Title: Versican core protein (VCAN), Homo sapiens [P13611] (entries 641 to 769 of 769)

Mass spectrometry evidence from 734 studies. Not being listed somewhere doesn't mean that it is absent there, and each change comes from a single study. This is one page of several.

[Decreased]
* 0.1% blood spike-in vs no blood, in cerebrospinal fluid from human donors: 1.7x (n=4)
* subarachnoid hemorrhage vs control, in cerebrospinal fluid from human patients: 1.5x (n=4)
* wild-type anastellin (30 µM, 24 h) vs untreated, in conditioned basal media from primary human coronary artery smooth muscle cells: 11x (n=3)
* L37AY40A mutant anastellin (30 µM, 24 h) vs untreated, in conditioned basal media from primary human coronary artery smooth muscle cells: 5.5x (n=3)
* covalent PIN1 inhibitor CL41 vs DMSO, in cultured human cells: 1.7x (n=2)
* covalent PIN1 inhibitor CL71 vs DMSO, in cultured human cells: 1.3x (n=2)
* P2 + P5 peptides vs untreated, in secreted proteins in serum-free culture supernatant of primary human dermal fibroblasts: 38x (n=3)
* rosiglitazone vs solvent control, in adipocytes differentiated in culture from stromal vascular fraction cells of human subcutaneous adipose tissue: 4.2x (n=7)
* embryoid bodies vs iPSCs, in embryoid bodies differentiated from human hi12 iPSCs vs human hi12 induced pluripotent stem cells: 3.1x (n=3)
* embryoid body differentiation vs undifferentiated stem cells, in embryoid bodies differentiated from human HS980 embryonic stem cells vs human HS980 embryonic stem cells: 2.3x (n=3)
* 5 µM FRB44 vs untreated, in patient-derived GNS166 glioma stem cells cultured as adherent neural stem cell cultures: 2.2x (n=4)
* 5 µM FRB56 vs untreated, in patient-derived GNS166 glioma stem cells cultured as adherent neural stem cell cultures: 2.5x (n=4)
* AAV5 triple transfection (72 h) vs mock transfection, in human FreeStyle 293-F (HEK293) suspension cells: 1.7x (n=3)
* KRAS G12D vs wild-type KRAS expression, in human HEK293 Flp-In T-REx cells with tetracycline-induced KRAS-APEX2 fusion: 1.7x (n=3)
* KRAS G13D vs wild-type KRAS expression, in human HEK293 Flp-In T-REx cells with tetracycline-induced KRAS-APEX2 fusion: 2.3x (n=3)
* BI03058451 (1 µM, 24 h) vs DMSO, in human HEK293 cells: 1.8x (n=3)
* cycloheximide (100 µg/ml, 24 h) vs DMSO, in human HEK293 cells: 1.8x (n=3)
* CC-885 (1 µM, 24 h) vs DMSO, in human HEK293 cells: 1.6x (n=3)
* chronic heat stress 39 °C for 1 day vs 37 °C, Hsp90α knockout, in human HEK293T cells: 2.6x (n=3)
* chronic heat stress 39 °C for 4 days vs 37 °C, Hsp90α knockout, in human HEK293T cells: 3.9x (n=3)
* HNF4A DNA-binding domain deletion vs wild type, at day 9, in hepatic progenitor cells (day 9 of differentiation) derived from human embryonic stem cells: 4x (n=4)
* HNF4A SUMO consensus motif mutant (K365R, D367A) vs wild type, at day 9, in hepatic progenitor cells (day 9 of differentiation) derived from human embryonic stem cells: 2.9x (n=4)
* HNF4A DNA-binding domain deletion vs wild type, at day 16, in immature hepatocytes (day 16 of differentiation) derived from human embryonic stem cells: 1.9x (n=4)
* PLD3 knockout vs wild type, in human HMC3 microglia cells: 2.1x (n=3)
* PRDX6 siRNA vs non-targeting siRNA, in senescent cells, in ionizing radiation-induced senescent human hTERT RPE-1 cells: 1.6x (n=8)
* DMAG-17 (3 days) vs untreated, in proliferative early-passage human IMR90 lung fibroblasts: 2.1x (n=3)
* induced hepatocytes vs iPSCs, both control, in induced hepatocytes differentiated from human iPSCs in culture vs human induced pluripotent stem cells: 4.3x (n=5)
* Ngn2-induced neurons (18 days) vs hiPSCs, in human hiPSC-derived Ngn2-induced neurons vs human hiPSCs: 4.2x (n=2)
* day 1 vs day 0 of neuronal differentiation, in H9 human embryonic stem cells differentiating into induced neurons by NGN2 induction: 5.4x (n=2)
* day 2 vs day 0 of neuronal differentiation, in H9 human embryonic stem cells differentiating into induced neurons by NGN2 induction: 13x (n=2)
* day 4 vs day 0 of neuronal differentiation, in H9 human embryonic stem cells differentiating into induced neurons by NGN2 induction: 3.5x (n=2)
* day 6 vs day 0 of neuronal differentiation, in H9 human embryonic stem cells differentiating into induced neurons by NGN2 induction: 4x (n=2); this study has 3 more such comparisons
* day 7 of neuronal induction vs undifferentiated iPSCs, in human iPSC-derived cells carrying doxycycline-inducible NGN2, cultured feeder-free: 2.4x (n=3)
* aneurysm tissue without thrombus vs control aorta, in infrarenal abdominal aorta tissue from human adults: 7.2x (n=5)
* lesional vs non-lesional skin of psoriasis patients, in laser-microdissected inner epidermis (excluding stratum corneum) of human skin biopsies: 3.2x (n=8)
* day 17 of differentiation vs day 0, in human induced pluripotent stem cells differentiated into keratinocytes in culture: 2.2x (n=5)
* day 3 of neuronal differentiation vs undifferentiated iPSCs, in human KOLF2.1J iPSCs differentiated into neurons in culture: 4.4x (n=5)
* day 7 of neuronal differentiation vs undifferentiated iPSCs, in human KOLF2.1J iPSCs differentiated into neurons in culture: 4.1x (n=5)
* day 10 of neuronal differentiation vs undifferentiated iPSCs, in human KOLF2.1J iPSCs differentiated into neurons in culture: 5.7x (n=5)
* day 14 of neuronal differentiation vs undifferentiated iPSCs, in human KOLF2.1J iPSCs differentiated into neurons in culture: 5.5x (n=5); this study has 2 more such comparisons
* day 1 vs day 0 of doxycycline-induced NGN3 differentiation, in human NGN3-inducible iPSC-derived neurons (NGN3m line) differentiated in culture: quantified only in Day 0 (n=3)
* day 3 vs day 0 of doxycycline-induced NGN3 differentiation, in human NGN3-inducible iPSC-derived neurons (NGN3m line) differentiated in culture: quantified only in Day 0 (n=3)
* day 5 vs day 0 of doxycycline-induced NGN3 differentiation, in human NGN3-inducible iPSC-derived neurons (NGN3m line) differentiated in culture: quantified only in Day 0 (n=3)
* hypoxia (1% O2, 48 h) vs normoxia at day 20, in iPSC-derived kidney organoids at day 20 of differentiation: 1.9x (n=4)
* differentiation day 1 (24 h) vs proliferating myoblasts (day -1), in immortalized human KM155C25 skeletal muscle satellite cells: 1.5x (n=3)
* differentiation day 2 (48 h) vs proliferating myoblasts (day -1), in immortalized human KM155C25 skeletal muscle satellite cells: 1.4x (n=3)
* hepatocellular carcinoma vs intrahepatic cholangiocarcinoma on normal liver, in fresh-frozen tumour tissue from patients with liver or bile duct cancers: 2.6x (n=6)
* M1 macrophages vs monocytes, in monocyte-derived myeloid cells from healthy human blood donors vs monocytes from healthy human blood donors: quantified only in Monocytes (n=3)
* TR-57 (150 nM, 48 h) vs DMSO vehicle, in human MDA-MB-231 triple-negative breast cancer cells: 17x (n=11)
* MMP15 siRNA vs control siRNA, in conditioned medium of human MIA PaCa-2 cells: 1.7x (n=3)
* 100 nM crenolanib vs DMSO control, in extracellular vesicles secreted by human MOLM-14 acute myeloid leukemia cells: 2.8x (n=3)
* 10 nM crenolanib plus 50 nM HPI-1 vs DMSO control, in extracellular vesicles secreted by human MOLM-14 acute myeloid leukemia cells: 2.4x (n=3)
* IFNα2a vs untreated, in cell surface-enriched proteins from primary human pan-monocytes cultured overnight: 2.3x (n=2)
* ONECUT2 induction with doxycycline vs uninduced, in human NCI-H510 small cell lung cancer cells with doxycycline-inducible ONECUT2: 2.3x (n=4)
* Dupuytren's nodule vs normal palmar fascia, in human palmar fascia tissue explants: 6.9x (n=4)
* SHP099 vs DMSO, in conditioned medium of human pancreatic stellate cells: 1.8x (n=3)
* crenolanib vs PDGFB, in conditioned medium of human pancreatic stellate cells: 1.6x (n=3)
* palbociclib alone (enlarged) vs palbociclib plus Torin1 for 6 days, in human RPE1 cells arrested in G1 with palbociclib: 1.6x (n=3)
* enlarged cells vs contact-inhibited cells, both in palbociclib for 6 days, in human RPE1 cells arrested in G1 with palbociclib: 2.1x (n=3)
* differentiation for 10 days vs undifferentiated, wild type, in human SH-SY5Y neuroblastoma cells: 2x (n=3)
* psoriatic lesional skin vs healthy skin, in skin biopsies of human volunteers and psoriasis patients: 3.5x (n=5)
* lesional vs normally looking skin of psoriasis patients, in skin biopsies of human volunteers and psoriasis patients: 1.9x (n=5)
* 2 days after wounding vs 1 day after wounding, in full-thickness skin biopsies from leg wounds of healthy older adults: 1.8x (n=14)
* 7 days after wounding vs 1 day after wounding, in full-thickness skin biopsies from leg wounds of healthy older adults: 2.2x (n=14)
* APBD vs healthy control, untreated, after 48 h starvation, in cultured human skin fibroblasts: 3.2x (n=3)
* 500 nM decitabine vs untreated, in human SKOV3-IP1 ovarian cancer cells: 2x (n=3)
* 2% DMSO vs N2B27 medium without DMSO, in human naive pluripotent stem cells differentiated in 2D culture toward trophectoderm: 2.6x
* 10 µM L41 (72 h) vs untreated, in human U251 glioblastoma cells: 1.5x (n=3)
* reconditioning with whole blood vs decellularized, in tissue-engineered human veins: 1.4x (n=15)
* proliferative diabetic retinopathy vs idiopathic epiretinal membrane, in vitreous humor of patients undergoing vitrectomy, depleted of abundant proteins: 2.1x (n=4)
* proliferative diabetic retinopathy vs age-related macular degeneration, in vitreous humor of patients undergoing vitrectomy, depleted of abundant proteins: 2.8x (n=3)
* MS chronic inactive lesion vs control white matter, in laser-microdissected formalin-fixed post-mortem human brain tissue: 3.1x (n=3)
* RAD23B siRNA vs non-targeting control siRNA, in etoposide-induced senescent cells, in human WI-38 fibroblasts made senescent by etoposide treatment: 1.5x (n=4)

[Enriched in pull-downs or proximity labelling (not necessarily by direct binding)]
* V5-VCAN pull-down vs V5-EGFP pull-down, both after IFNα, in anti-V5 pull-downs from human A549 cells expressing doxycycline-induced V5-tagged proteins: quantified only in VCAN IFN (n=3)
* extracellular vesicles vs conditioned medium, in extracellular vesicles from primary human adipose-derived stem/stromal cells cultured in serum-free medium vs conditioned medium of primary human adipose-derived stem/stromal cells cultured in serum-free medium: 2.7x (n=3)
* ARL6IP1 homodimer (V1-ARL6IP1/V2-ARL6IP1) pull-down vs Venus control, in GFP-Trap pull-downs from human HEK293T cells transiently expressing split-Venus constructs: quantified only in ARL6IP1 homodimer (n=3)
* Flag-VHL pull-down vs control pull-down, in anti-FLAG pull-downs from human RCC4 cells: 25x (n=3)
* endocytosed biotinylated capture vs control capture, hypoxia, in streptavidin pull-downs from human U87MG glioma cells: 3.4x (n=3)

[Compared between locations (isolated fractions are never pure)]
* amniotic mesenchymal stem cell medium vs amniotic epithelial cell medium, in Homo sapiens culture medium: 26x higher (n=3)
* heparin cation exchange peak vs protein extract, in guanidine-HCl extracts of thoracic aortic aneurysm tissue from patients: 17x lower (n=4)
* EV-rich SEC fraction vs bulk protein SEC fraction, in Homo sapiens ascites: 110x higher (n=12)
* density fraction 4 (endo-lysosomal-enriched EVs) vs fraction 1 (plasma membrane-enriched EVs), in extracellular vesicles isolated by density gradient from postmortem brain tissue of individuals with Alzheimer's disease: 1.9x lower (n=8)
* density fraction 7 (mitochondria-enriched EVs) vs fraction 4 (endo-lysosomal-enriched EVs), in extracellular vesicles isolated by density gradient from postmortem brain tissue of individuals with Alzheimer's disease: 2.3x higher (n=8)
* density fraction 8 vs fraction 1, in extracellular vesicles isolated by density gradient from postmortem brain tissue of individuals with Alzheimer's disease: 5.1x higher (n=5)
* CAF secretome vs colorectal cancer cell secretome, in Homo sapiens culture medium: 5.5x higher (n=9)
* P1 subpopulation vs unfractionated bulk sEVs, in Homo sapiens cardiac progenitor cells extracellular vesicles: 2.5x higher (n=4)
* P3 subpopulation vs unfractionated bulk sEVs, in Homo sapiens cardiac progenitor cells extracellular vesicles: 3.9x lower (n=4)
* P1 vs P2 subpopulation, in small extracellular vesicles from human cardiac progenitor cell cultures, SEC-separated: 2.9x higher (n=4)
* P3 vs P2 subpopulation, in small extracellular vesicles from human cardiac progenitor cell cultures, SEC-separated: 4.1x lower (n=4)
* membrane/organelle fraction vs cytosol, resting cells, in Homo sapiens CD4+ T cells: 1.9x lower (n=3)
* isolated cerebral vessels vs bulk cortical tissue, in cortical brain tissue of healthy adult humans: 15x lower (n=4)
* extracellular vesicles vs input CSF, in Homo sapiens cerebrospinal fluid: 4.5x higher (n=2, technical repeats)
* cerebrospinal fluid vs blood plasma, medulloblastoma patients, in Homo sapiens extracellular vesicles: 1.4x higher (n=3)
* fibroblastic focus vs adjacent alveoli, in Homo sapiens: 15x higher (n=6)
* fibroblastic foci vs IPF alveoli, in laser-capture microdissected formalin-fixed lung tissue from humans: 7.8x higher (n=12)
* fibroblasts vs iPSCs, in Homo sapiens: 1.9x lower (n=3)
* foreskin fibroblasts vs HS980 embryonic stem cells, in Homo sapiens: 1.9x lower (n=3)
* tumor cell regions vs cancer-associated fibroblast regions, in Homo sapiens: 4.4x lower (n=3)
* microsomes vs cell lysate, in human HEK293T cells expressing cleavable epitope-tagged SEC61b: 1.4x lower (n=3)
* hepatic stellate cells vs hepatocytes, in Homo sapiens: quantified only in Stellate cells (n=3)
* HT-29 cells vs iPSCs, in Homo sapiens: 3.6x lower (n=3)
* HUVECs vs iPSCs, in Homo sapiens: quantified only in iPSC (n=3)
* monocytes vs CD8+ T cells, in Homo sapiens: quantified only in Monocytes (n=4)
* extracellular vesicle fraction vs soluble factor fraction, in serum-free conditioned medium of human MRC5 lung fibroblasts: 160x higher (n=5)
* nucleus vs whole cell input, in human neural stem cells: 2.1x higher (n=4)
* stroma vs tumor epithelium, in Homo sapiens: 10x higher (n=15)
* large EVs vs small EVs, both from non-demented controls, in Homo sapiens prefrontal cortex: 54x lower (n=3, technical repeats)
* RKO cells vs iPSCs, in Homo sapiens: 22x lower (n=3)
* skull vs pelvis, in Homo sapiens: 1.9x higher (n=15)
* skull vs vertebra, in Homo sapiens: 1.9x higher (n=15)
* tumor cell compartment vs stroma compartment, primary tumor, in Homo sapiens: 8.5x lower (n=12)
* synovial fluid vs blood plasma, in Homo sapiens: 2.2x higher (n=9)
* whole adipose tissue vs stromal vascular fraction, in Homo sapiens: 3.8x higher (n=7)
* purified myelin vs white matter homogenate, in Homo sapiens white matter: 4.2x lower (n=2)
* white matter vs cortex in control brain, in laser-microdissected formalin-fixed post-mortem human brain tissue: 6.8x higher (n=3)

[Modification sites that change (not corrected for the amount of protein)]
* S1349 phosphorylation (P13611): 4 days vs 0 min of differentiation, in human pluripotent stem cells differentiating into cerebral organoids: 1.8x higher (n=4)
* S1351 phosphorylation (P13611): 4 days vs 0 min of differentiation, in human pluripotent stem cells differentiating into cerebral organoids: 2.2x higher (n=4)
* S1351 phosphorylation (P13611): 10 µM L41 (72 h) vs untreated, in human U251 glioblastoma cells: 2.6x lower (n=4)
* S1351 phosphorylation (P13611): 10 µM ALGERNON (72 h) vs untreated, in human U251 glioblastoma cells: 1.5x lower (n=4)
* S2112 phosphorylation (P13611): 2 µM rosiglitazone vs solvent control, in differentiated human SGBS adipocytes at day 12: 30x lower (n=4)
* S2112 phosphorylation (P13611): differentiated adipocytes (solvent) vs preadipocytes, in differentiated human SGBS adipocytes at day 12 vs human SGBS preadipocytes: 3.5x higher (n=4)
* S2116 phosphorylation (P13611): 10% serum (10 min) vs untreated, in human cardiac myocytes (HCM) in culture: 9.8x lower (n=4)
* S2116 phosphorylation (P13611): Salmonella infection for 2 h vs 30 min, in human HCT116 cells: 1.5x higher (n=3)
* S2116 phosphorylation (P13611): calcium ionophore-derived EVs (30 min) vs PBS, in human HMEC-1 microvascular endothelial cells: 1.7x higher (n=3)
* S2116 phosphorylation (P13611): 2 µM rosiglitazone vs solvent control, in differentiated human SGBS adipocytes at day 12: 23x lower (n=4)
* S2116 phosphorylation (P13611): differentiated adipocytes (solvent) vs preadipocytes, in differentiated human SGBS adipocytes at day 12 vs human SGBS preadipocytes: 3.3x higher (n=4)
* S2116 phosphorylation (P13611): 8 days vs 0 min of differentiation, in human pluripotent stem cells differentiating into cerebral organoids: 1.8x lower (n=4)
* S2941 phosphorylation (P13611): 2 µM rosiglitazone vs solvent control, in differentiated human SGBS adipocytes at day 12: quantified only in solvent (n=4)
* T2115 phosphorylation (P13611): 10 µM L41 (72 h) vs untreated, in human U251 glioblastoma cells: 21x higher (n=4)